Title: Effect of adding chronic hypoxia to high-fat diet and L-NAME on the mouse left ventricle

All mice here received high-fat diet and L-NAME, which models the metabolic and hypertensive stress of heart failure with preserved ejection fraction. One group was additionally kept at 10% oxygen for two weeks. Chronic hypoxia constricts lung vessels, raises right heart pressure and increases red cell mass. Left ventricles from the two groups were compared.

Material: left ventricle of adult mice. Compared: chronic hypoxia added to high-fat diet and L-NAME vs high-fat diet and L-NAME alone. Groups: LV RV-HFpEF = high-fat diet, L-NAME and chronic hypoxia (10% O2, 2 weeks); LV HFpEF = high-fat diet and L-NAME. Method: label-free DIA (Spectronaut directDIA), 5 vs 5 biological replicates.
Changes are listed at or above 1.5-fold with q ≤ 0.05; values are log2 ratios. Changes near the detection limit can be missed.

Of 4904 proteins compared, 46 were higher and 19 lower in “LV RV-HFpEF” than in “LV HFpEF”.

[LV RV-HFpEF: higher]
Gene,Description,Log2 ratio
Rnase4,Ribonuclease 4,+1.3
Isg15,Ubiquitin-like protein ISG15,+1.2
Mpo,Myeloperoxidase,+1.2
Fgb,Fibrinogen beta chain,+1.2
Lypd8l,EP1,+1.1
Itgam,Integrin alpha-M,+1.1
Pdia5,Protein disulfide-isomerase A5,+1.1
H3c2,Histone H3.2,+1.1
Hmgb2,High mobility group protein B2,+1.1
Fgg,Fibrinogen gamma chain,+1.0
Fga,Fibrinogen alpha chain,+1.0
Lyz2,Lysozyme C-2,+1.0
Itih3,Inter-alpha-trypsin inhibitor heavy chain H3,+1.0
Arf6,ADP-ribosylation factor 6,+1.0
Pafah1b3,Platelet-activating factor acetylhydrolase IB subunit alpha1,+0.9
Itgb2,Integrin beta-2,+0.9
Ifi47,GTP-binding protein,+0.9
Tgfb1i1,Transforming growth factor beta-1-induced transcript 1 protein,+0.9
Lgals3bp,Galectin-3-binding protein,+0.9
Coro1a,Coronin-1A,+0.9
Fen1,Flap endonuclease 1,+0.9
Anp32e,Acidic leucine-rich nuclear phosphoprotein 32 family member E,+0.8
Lxn,Latexin,+0.8
Fabp5,Fatty acid-binding protein 5,+0.8
Vwf,von Willebrand factor,+0.8
Anxa1,Annexin A1,+0.8
Cotl1,Coactosin-like protein,+0.8
Gpx7,Glutathione peroxidase 7,+0.8
Lcp1,Plastin-2,+0.7
Lsm8,U6 snRNA-associated Sm-like protein LSm8,+0.7
Arid1a,AT-rich interactive domain-containing protein 1A,+0.7
Sparcl1,SPARC-like protein 1,+0.7
S100a10,Protein S100-A10,+0.7
Gpx1,Glutathione peroxidase 1,+0.7
Tpm3-rs7,"Tropomyosin 3, related sequence 7",+0.6
Myh9,Myosin-9,+0.6
Carhsp1,Calcium-regulated heat stable protein 1,+0.6
Cap1,Adenylyl cyclase-associated protein 1,+0.6
Cnn2,Calponin-2,+0.6
C1qb,Complement C1q subcomponent subunit B,+0.6
Mcam,Cell surface glycoprotein MUC18,+0.6
Fn1,Fibronectin,+0.6
Anp32b,Acidic leucine-rich nuclear phosphoprotein 32 family member B,+0.6
Clic1,Chloride intracellular channel protein 1,+0.6

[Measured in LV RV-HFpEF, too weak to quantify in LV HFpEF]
Symbol,Protein name,Replicates detected
Elane,Neutrophil elastase,5/5
Retnlg,Resistin-like gamma,4/5

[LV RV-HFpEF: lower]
Gene,Description,Log2 ratio
Romo1,Reactive oxygen species modulator 1,-1.2
Abhd11,sn-1-specific diacylglycerol lipase ABHD11,-1.2
Smim26,"Gene model 561, (NCBI)",-1.1
Abhd5,1-acylglycerol-3-phosphate O-acyltransferase ABHD5,-1.0
Atp5po,"ATP synthase peripheral stalk subunit OSCP, mitochondrial",-0.9
D2hgdh,"D-2-hydroxyglutarate dehydrogenase, mitochondrial",-0.8
Ucp3,Putative mitochondrial transporter UCP3,-0.8
Tesc,Calcineurin B homologous protein 3,-0.8
Alas1,"5-aminolevulinate synthase, non-specific, mitochondrial",-0.8
Rab24,Ras-related protein Rab-24,-0.7
Ppp1r14c,Protein phosphatase 1 regulatory subunit 14C,-0.7
Gpsm1,G-protein-signaling modulator 1,-0.7
Slc20a2,Sodium-dependent phosphate transporter 2,-0.7
Alpl,"Alkaline phosphatase, tissue-nonspecific isozyme",-0.7
Atp5mf,"ATP synthase F(0) complex subunit f, mitochondrial",-0.6
Coq10a,Coenzyme Q10A,-0.6
Inmt,Indolethylamine N-methyltransferase,-0.6
Echdc2,"Enoyl-CoA hydratase domain-containing protein 2, mitochondrial",-0.6
Ogdhl,oxoglutarate dehydrogenase (succinyl-transferring),-0.6

Proteins of neutrophils and monocytes go up: myeloperoxidase, neutrophil elastase, resistin-like gamma, lysozyme and the integrins Itgam and Itgb2. So do the fibrinogen chains, von Willebrand factor and fibronectin. Some of this likely reflects blood and recruited leukocytes rather than heart muscle cells. Several mitochondrial proteins, including Atp5po, Ucp3 and Ogdhl, are lower.